Title: NCU09748, Transcription initiation factor IIA subunit 2 in Neurospora crassa [Q7SEH7]

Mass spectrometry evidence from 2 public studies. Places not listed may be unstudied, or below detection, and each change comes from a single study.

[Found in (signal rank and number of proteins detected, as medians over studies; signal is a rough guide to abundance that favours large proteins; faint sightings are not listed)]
conidia [rank 1700 of 3600 (1 study)]
mycelium [rank 2100 of 3600 (1 study)]
cultured cells [rank 2400 of 3600 (1 study)]